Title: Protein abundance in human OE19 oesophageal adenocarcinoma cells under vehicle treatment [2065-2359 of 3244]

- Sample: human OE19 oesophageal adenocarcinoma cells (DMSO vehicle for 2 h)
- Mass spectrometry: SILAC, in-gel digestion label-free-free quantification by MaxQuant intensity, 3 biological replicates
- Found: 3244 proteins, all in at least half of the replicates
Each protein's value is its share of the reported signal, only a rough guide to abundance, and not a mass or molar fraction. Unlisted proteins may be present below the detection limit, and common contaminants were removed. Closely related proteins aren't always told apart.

Gene name,Name,Abundance (ppm),Found in
MRPL21,Large ribosomal subunit protein bL21m,14,3/3
SUB1,Activated RNA polymerase II transcriptional coactivator p15,14,3/3
GDPD3,Lysophospholipase D GDPD3,14,3/3
NR2C2AP,Nuclear receptor 2C2-associated protein,14,3/3
S100A4,Protein S100-A4,14,3/3
DNAJA3,"DnaJ homolog subfamily A member 3, mitochondrial",14,3/3
TIMM8A,Mitochondrial import inner membrane translocase subunit Tim8 A,13,3/3
IL18,Interleukin-18,13,3/3
S100A8,Protein S100-A8,13,3/3
ACAP2,"Arf-GAP with coiled-coil, ANK repeat and PH domain-containing protein 2",13,3/3
GALNT12,Polypeptide N-acetylgalactosaminyltransferase 12,13,3/3
PAXX,Protein PAXX,13,3/3
PLGRKT,Plasminogen receptor (KT),13,3/3
PGM2L1,"Glucose 1,6-bisphosphate synthase",13,2/3
CWC15,Spliceosome-associated protein CWC15 homolog,13,3/3
VPS36,Vacuolar protein-sorting-associated protein 36,13,3/3
SMC1A,Structural maintenance of chromosomes protein 1A,13,3/3
GPAT3,Glycerol-3-phosphate acyltransferase 3,13,3/3
DGAT1,Diacylglycerol O-acyltransferase 1,13,3/3
NELFB,Negative elongation factor B,13,3/3
NADSYN1,Glutamine-dependent NAD(+) synthetase,13,3/3
SPINT1,Kunitz-type protease inhibitor 1,13,3/3
CDK2,Cyclin-dependent kinase 2,13,3/3
ERH,Enhancer of rudimentary homolog,13,3/3
TOR1B,Torsin-1B,13,3/3
RDX,Radixin,13,2/3
STAM2,Signal transducing adapter molecule 2,13,3/3
GHDC,GH3 domain-containing protein,13,3/3
GMPPA,Mannose-1-phosphate guanylyltransferase regulatory subunit alpha,13,3/3
MFSD10,Major facilitator superfamily domain-containing protein 10,13,3/3
COQ9,"Ubiquinone biosynthesis protein COQ9, mitochondrial",13,3/3
MMGT1,ER membrane protein complex subunit 5,13,3/3
DR1,Protein Dr1,13,3/3
PAAF1,Proteasomal ATPase-associated factor 1,13,3/3
LRSAM1,E3 ubiquitin-protein ligase LRSAM1,13,3/3
HTATSF1,17S U2 SnRNP complex component HTATSF1,13,2/3
COL2A1,Collagen alpha-1(II) chain,13,3/3
PPIF,"Peptidyl-prolyl cis-trans isomerase F, mitochondrial",13,3/3
CNOT7,CCR4-NOT transcription complex subunit 7,13,3/3
AMPD2,AMP deaminase 2,13,2/3
ULK1,Serine/threonine-protein kinase ULK1,13,3/3
SMAP1,Stromal membrane-associated protein 1,13,3/3
EXOC7,Exocyst complex component 7,13,3/3
GRWD1,Glutamate-rich WD repeat-containing protein 1,13,3/3
EPPK1,Epiplakin,13,3/3
ATP5MK,"ATP synthase F(0) complex subunit k, mitochondrial",13,3/3
DNAJC11,DnaJ homolog subfamily C member 11,13,3/3
GOLGA5,Golgin subfamily A member 5,13,3/3
MOV10,Helicase MOV-10,13,3/3
CLIC5,Chloride intracellular channel protein 5,13,3/3
SULT1B1,Sulfotransferase 1B1,13,3/3
MRPS2,Small ribosomal subunit protein uS2m,13,3/3
CNP,"2',3'-cyclic-nucleotide 3'-phosphodiesterase",13,3/3
DCAF7,DDB1- and CUL4-associated factor 7,13,3/3
FXR1,RNA-binding protein FXR1,13,3/3
ASPSCR1,Tether containing UBX domain for GLUT4,13,3/3
PDIA5,Protein disulfide-isomerase A5,13,3/3
SHTN1,Shootin-1,12,3/3
VAMP7,Vesicle-associated membrane protein 7,12,3/3
UBE2G2,Ubiquitin-conjugating enzyme E2 G2,12,3/3
CYP4F3/CYP4F2,Cytochrome P450 4F3,12,3/3
STIM1,Stromal interaction molecule 1,12,3/3
CUL5,Cullin-5,12,3/3
PPP1R14B,Protein phosphatase 1 regulatory subunit 14B,12,3/3
EPN1,Epsin-1,12,3/3
EXOC1,Exocyst complex component 1,12,2/3
CD2BP2,CD2 antigen cytoplasmic tail-binding protein 2,12,3/3
GALK2,N-acetylgalactosamine kinase,12,3/3
ENDOG,"Endonuclease G, mitochondrial",12,3/3
SELENOF,Selenoprotein F,12,3/3
MMS19,MMS19 nucleotide excision repair protein homolog,12,2/3
PHF6,PHD finger protein 6,12,3/3
LYPLAL1,Lysophospholipase-like protein 1,12,3/3
IPO9,Importin-9,12,2/3
ITGB6,Integrin beta-6,12,3/3
L2HGDH,"L-2-hydroxyglutarate dehydrogenase, mitochondrial",12,3/3
QNG1,Queuosine 5'-phosphate N-glycosylase/hydrolase,12,3/3
PPP2R5E,Serine/threonine-protein phosphatase 2A 56 kDa regulatory subunit epsilon isoform,12,3/3
CHMP4C,Charged multivesicular body protein 4c,12,3/3
EIF2B4,Translation initiation factor eIF2B subunit delta,12,3/3
MYH14,Myosin-14,12,3/3
VMA21,Vacuolar ATPase assembly integral membrane protein VMA21,12,3/3
SLC25A32,Solute carrier family 25 member 32,12,3/3
TPMT,Thiopurine S-methyltransferase,12,3/3
ARHGEF7,Rho guanine nucleotide exchange factor 7,12,3/3
MSLN,Mesothelin,12,3/3
MRPL14,Large ribosomal subunit protein uL14m,12,3/3
MRPL40,Large ribosomal subunit protein mL40,12,3/3
GLB1L2,Beta-galactosidase-1-like protein 2,12,3/3
MTX2,Metaxin-2,12,3/3
PPP4R3A,Serine/threonine-protein phosphatase 4 regulatory subunit 3A,12,3/3
LDAH,Lipid droplet-associated hydrolase,12,3/3
CSTF2,Cleavage stimulation factor subunit 2,12,3/3
THUMPD1,THUMP domain-containing protein 1,12,3/3
VPS45,Vacuolar protein sorting-associated protein 45,12,3/3
SNRPB2,U2 small nuclear ribonucleoprotein B'',12,3/3
PSME3IP1,PSME3-interacting protein,12,3/3
HPCAL1,Hippocalcin-like protein 1,12,3/3
NUCKS1,Nuclear ubiquitous casein and cyclin-dependent kinase substrate 1,12,3/3
TATDN1,Deoxyribonuclease TATDN1,12,3/3
MFF,Mitochondrial fission factor,12,3/3
STK3,Serine/threonine-protein kinase 3,12,3/3
ACOT11,Acyl-coenzyme A thioesterase 11,12,3/3
SYNJ2BP,Synaptojanin-2-binding protein,12,3/3
UBE2V2,Ubiquitin-conjugating enzyme E2 variant 2,12,3/3
QKI,KH domain-containing RNA-binding protein QKI,12,3/3
TARS2,"Threonine--tRNA ligase, mitochondrial",12,3/3
GIT1,ARF GTPase-activating protein GIT1,12,3/3
TMEM38B,Trimeric intracellular cation channel type B,12,3/3
DLG1,Disks large homolog 1,12,3/3
PRKD2,Serine/threonine-protein kinase D2,11,2/3
RAB43,Ras-related protein Rab-43,11,3/3
GSDMD,Gasdermin-D,11,3/3
MCTS1/MCTS2,Malignant T-cell-amplified sequence 1,11,3/3
ALDH5A1,"Succinate-semialdehyde dehydrogenase, mitochondrial",11,3/3
CSNK2A2,Casein kinase II subunit alpha',11,3/3
HGH1,Protein HGH1 homolog,11,3/3
NHERF2,Na(+)/H(+) exchange regulatory cofactor NHE-RF2,11,3/3
FKBP9,Peptidyl-prolyl cis-trans isomerase FKBP9,11,3/3
EBP,"3-beta-hydroxysteroid-Delta(8),Delta(7)-isomerase",11,3/3
DPP7,Dipeptidyl peptidase 2,11,3/3
MRPL58,Large ribosomal subunit protein mL62,11,3/3
STAT5B/STAT5A,Signal transducer and activator of transcription 5B,11,3/3
SEC24D,Protein transport protein Sec24D,11,2/3
NDUFS6,"NADH dehydrogenase [ubiquinone] iron-sulfur protein 6, mitochondrial",11,3/3
STX6,Syntaxin-6,11,3/3
NUDT16,U8 snoRNA-decapping enzyme,11,3/3
MPC2,Mitochondrial pyruvate carrier 2,11,3/3
PEF1,Peflin,11,3/3
SF3B5,Splicing factor 3B subunit 5,11,3/3
PARD6B,Partitioning defective 6 homolog beta,11,3/3
PLAA,Phospholipase A-2-activating protein,11,3/3
LIN7A,Protein lin-7 homolog A,11,2/3
PRPF31,U4/U6 small nuclear ribonucleoprotein Prp31,11,3/3
CIAO2A,Cytosolic iron-sulfur assembly component 2A,11,3/3
CNOT9,CCR4-NOT transcription complex subunit 9,11,3/3
PBXIP1,Pre-B-cell leukemia transcription factor-interacting protein 1,11,3/3
NUDT9,"ADP-ribose pyrophosphatase, mitochondrial",11,3/3
TMEM165,Putative divalent cation/proton antiporter TMEM165,11,3/3
CHMP1A,Charged multivesicular body protein 1a,11,3/3
SLC35A4,SLC35A4 upstream open reading frame protein,11,3/3
SEC24C,Protein transport protein Sec24C,11,2/3
SLC12A9,Solute carrier family 12 member 9,11,2/3
CZIB,CXXC motif containing zinc binding protein,11,3/3
CMAS,N-acylneuraminate cytidylyltransferase,11,3/3
CFL2,Cofilin-2,11,3/3
SLC25A20,Mitochondrial carnitine/acylcarnitine carrier protein,11,3/3
TMUB1,Transmembrane and ubiquitin-like domain-containing protein 1,11,3/3
PLOD1,"Procollagen-lysine,2-oxoglutarate 5-dioxygenase 1",11,3/3
ABHD2,Monoacylglycerol lipase ABHD2,11,3/3
CCDC134,Coiled-coil domain-containing protein 134,11,3/3
DKC1,H/ACA ribonucleoprotein complex subunit DKC1,11,2/3
ADGRE5,Adhesion G protein-coupled receptor E5,11,3/3
TOR4A,Torsin-4A,11,3/3
NOP2,28S rRNA (cytosine(4447)-C(5))-methyltransferase,11,2/3
MRPL16,Large ribosomal subunit protein uL16m,11,3/3
SH3YL1,SH3 domain-containing YSC84-like protein 1,11,3/3
MRPS17,Small ribosomal subunit protein uS17m,11,3/3
TSR1,Pre-rRNA-processing protein TSR1 homolog,11,3/3
UQCRH,"Cytochrome b-c1 complex subunit 6, mitochondrial",11,3/3
CYSTM1,Cysteine-rich and transmembrane domain-containing protein 1,11,3/3
C11orf98,Uncharacterized protein C11orf98,11,3/3
NDUFS7,"NADH dehydrogenase [ubiquinone] iron-sulfur protein 7, mitochondrial",10,3/3
NUBP2,Cytosolic Fe-S cluster assembly factor NUBP2,10,3/3
RDH13,Retinol dehydrogenase 13,10,3/3
CARM1,Histone-arginine methyltransferase CARM1,10,3/3
CARHSP1,Calcium-regulated heat-stable protein 1,10,3/3
NDUFB11,"NADH dehydrogenase [ubiquinone] 1 beta subcomplex subunit 11, mitochondrial",10,3/3
EPS8,Epidermal growth factor receptor kinase substrate 8,10,2/3
SEH1L,Nucleoporin SEH1,10,3/3
H1-2,Histone H1.2,10,3/3
CIAO2B,Cytosolic iron-sulfur assembly component 2B,10,3/3
SART1,U4/U6.U5 tri-snRNP-associated protein 1,10,2/3
GALNT2,Polypeptide N-acetylgalactosaminyltransferase 2,10,3/3
RTF1,RNA polymerase-associated protein RTF1 homolog,10,3/3
JPT2,Jupiter microtubule associated homolog 2,10,3/3
SIGMAR1,Sigma non-opioid intracellular receptor 1,10,3/3
MRPL9,Large ribosomal subunit protein bL9m,10,3/3
RHPN2/RHPN2P1,Rhophilin-2,10,3/3
PGLYRP2,N-acetylmuramoyl-L-alanine amidase,10,3/3
HGS,Hepatocyte growth factor-regulated tyrosine kinase substrate,10,3/3
AHNAK,Neuroblast differentiation-associated protein AHNAK,10,3/3
PQBP1,Polyglutamine-binding protein 1,10,3/3
XRCC1,DNA repair protein XRCC1,10,3/3
RELA,Transcription factor p65,10,3/3
PCCA,"Propionyl-CoA carboxylase alpha chain, mitochondrial",10,3/3
H6PD,GDH/6PGL endoplasmic bifunctional protein,10,3/3
NME3,Nucleoside diphosphate kinase 3,10,3/3
PAWR,PRKC apoptosis WT1 regulator protein,10,3/3
RECQL,ATP-dependent DNA helicase Q1,10,3/3
FAR1,Fatty acyl-CoA reductase 1,9.9,3/3
ACSS1,"Acetyl-coenzyme A synthetase 2-like, mitochondrial",9.9,3/3
OSTC,Oligosaccharyltransferase complex subunit OSTC,9.9,3/3
SIAE,Sialate O-acetylesterase,9.8,3/3
UAP1,UDP-N-acetylhexosamine pyrophosphorylase,9.8,3/3
FNBP1L,Formin-binding protein 1-like,9.8,3/3
ANKMY2,Ankyrin repeat and MYND domain-containing protein 2,9.8,3/3
BUD31,Protein BUD31 homolog,9.8,3/3
NDUFA12,NADH dehydrogenase [ubiquinone] 1 alpha subcomplex subunit 12,9.8,3/3
KLK6,Kallikrein-6,9.7,3/3
PPP6R3,Serine/threonine-protein phosphatase 6 regulatory subunit 3,9.7,2/3
PPIL3,Peptidyl-prolyl cis-trans isomerase-like 3,9.7,2/3
ACADSB,"Short/branched chain specific acyl-CoA dehydrogenase, mitochondrial",9.7,3/3
ADK,Adenosine kinase,9.7,3/3
ADO,2-aminoethanethiol dioxygenase,9.7,2/3
SULT1A4/SULT1A3,Sulfotransferase 1A4,9.7,3/3
BSPRY,B box and SPRY domain-containing protein,9.7,3/3
HID1,Protein HID1,9.6,3/3
GMPR2,GMP reductase 2,9.6,3/3
SAR1B,Small COPII coat GTPase SAR1B,9.6,3/3
DUSP12,Dual specificity protein phosphatase 12,9.6,3/3
PIN4,Peptidyl-prolyl cis-trans isomerase NIMA-interacting 4,9.6,3/3
SPATS2L,SPATS2-like protein,9.6,3/3
OXA1L,Mitochondrial inner membrane protein OXA1L,9.6,3/3
UBA6,Ubiquitin-like modifier-activating enzyme 6,9.5,2/3
CHCHD2/CHCHD2P9,Coiled-coil-helix-coiled-coil-helix domain-containing protein 2,9.5,3/3
PIH1D1,PIH1 domain-containing protein 1,9.5,3/3
AQP5,Aquaporin-5,9.5,3/3
TBC1D15,TBC1 domain family member 15,9.5,3/3
ACIN1,Apoptotic chromatin condensation inducer in the nucleus,9.5,3/3
PTK2,Focal adhesion kinase 1,9.5,2/3
RABAC1,Prenylated Rab acceptor protein 1,9.5,3/3
APOO,MICOS complex subunit MIC26,9.4,3/3
H7C417,CRAL-TRIO domain-containing protein,9.4,3/3
ELMO3,Engulfment and cell motility protein 3,9.4,3/3
FOXK1,Forkhead box protein K1,9.4,3/3
MVB12A,Multivesicular body subunit 12A,9.4,3/3
PLD3,5'-3' exonuclease PLD3,9.4,3/3
STAT6,Signal transducer and activator of transcription 6,9.4,3/3
MRPL24,Large ribosomal subunit protein uL24m,9.4,3/3
DHX36,ATP-dependent DNA/RNA helicase DHX36,9.4,2/3
SIGIRR,Single Ig IL-1-related receptor,9.3,3/3
QTRT2,Queuine tRNA-ribosyltransferase accessory subunit 2,9.3,3/3
TMT1B,Thiol S-methyltransferase TMT1B,9.3,3/3
ATP6V1D,V-type proton ATPase subunit D,9.3,3/3
EFNB1,Ephrin-B1,9.3,3/3
NLN,"Neurolysin, mitochondrial",9.2,3/3
ELMOD2,ELMO domain-containing protein 2,9.2,3/3
COX6B1,Cytochrome c oxidase subunit 6B1,9.2,3/3
PURB,Transcriptional regulator protein Pur-beta,9.2,3/3
FAHD1,"Oxaloacetate tautomerase FAHD1, mitochondrial",9.2,3/3
GNG12,Guanine nucleotide-binding protein G(I)/G(S)/G(O) subunit gamma-12,9.2,2/3
TMEM11,"Transmembrane protein 11, mitochondrial",9.2,3/3
ABCB7,"Iron-sulfur clusters transporter ABCB7, mitochondrial",9.2,3/3
SH3BP1/BARGIN,SH3 domain-binding protein 1,9.2,3/3
NOMO1,BOS complex subunit NOMO1,9.2,2/3
REXO2,"Oligoribonuclease, mitochondrial",9.1,3/3
DDAH2,Putative hydrolase DDAH2,9.1,3/3
DPP9,Dipeptidyl peptidase 9,9.1,3/3
STXBP3,Syntaxin-binding protein 3,9.1,3/3
RTF2,Replication termination factor 2,9.1,3/3
PNKD,Probable thioesterase PNKD,9.1,3/3
PRUNE1,Exopolyphosphatase PRUNE1,9.1,3/3
PLSCR1,Phospholipid scramblase 1,9.1,2/3
ARR3,Arrestin-C,9,3/3
SLC35E1,Solute carrier family 35 member E1,9,3/3
ADGB,Androglobin,9,3/3
CRAT,Carnitine O-acetyltransferase,9,3/3
EXOC8,Exocyst complex component 8,9,3/3
SEC14L2,SEC14-like protein 2,9,3/3
OGFR,Opioid growth factor receptor,8.9,3/3
KLK10,Kallikrein-10,8.9,3/3
AK6,Adenylate kinase isoenzyme 6,8.9,3/3
SMARCE1,SWI/SNF-related matrix-associated actin-dependent regulator of chromatin subfamily E member 1,8.9,3/3
ERG28,Ergosterol biosynthetic protein 28 homolog,8.9,3/3
TBC1D23,TBC1 domain family member 23,8.9,3/3
EMC10,ER membrane protein complex subunit 10,8.9,3/3
CNOT3,CCR4-NOT transcription complex subunit 3,8.8,3/3
PTPN12,Tyrosine-protein phosphatase non-receptor type 12,8.8,2/3
STX17,Syntaxin-17,8.8,3/3
MRPS15,Small ribosomal subunit protein uS15m,8.8,3/3
RAB22A,Ras-related protein Rab-22A,8.8,3/3
NECTIN2,Nectin-2,8.8,3/3
EXOSC4,Exosome complex component RRP41,8.7,3/3
MRI1,Methylthioribose-1-phosphate isomerase,8.7,3/3
EMG1,Ribosomal RNA small subunit methyltransferase NEP1,8.7,3/3
MRPS28,Small ribosomal subunit protein bS1m,8.7,3/3
BICD2,Protein bicaudal D homolog 2,8.7,2/3
COX7A2,"Cytochrome c oxidase subunit 7A2, mitochondrial",8.7,3/3
DBT,"Lipoamide acyltransferase component of branched-chain alpha-keto acid dehydrogenase complex, mitochondrial",8.6,3/3
MTERF1,"Transcription termination factor 1, mitochondrial",8.6,2/3
IK,Protein Red,8.6,3/3
PFDN6,Prefoldin subunit 6,8.6,3/3
FDXR,"NADPH:adrenodoxin oxidoreductase, mitochondrial",8.6,3/3
UXT,Protein UXT,8.6,3/3
GLA,Alpha-galactosidase A,8.6,2/3
PTGR2,Prostaglandin reductase 2,8.6,3/3
EMSY,BRCA2-interacting transcriptional repressor EMSY,8.6,3/3
ZNF326,DBIRD complex subunit ZNF326,8.6,2/3
FN3KRP,Ketosamine-3-kinase,8.5,3/3
DESI1,Desumoylating isopeptidase 1,8.5,3/3
OSBPL3,Oxysterol-binding protein-related protein 3,8.5,3/3
LRRFIP1,Leucine-rich repeat flightless-interacting protein 1,8.5,2/3
RBM3,RNA-binding protein 3,8.5,3/3
RNPS1,RNA-binding protein with serine-rich domain 1,8.5,3/3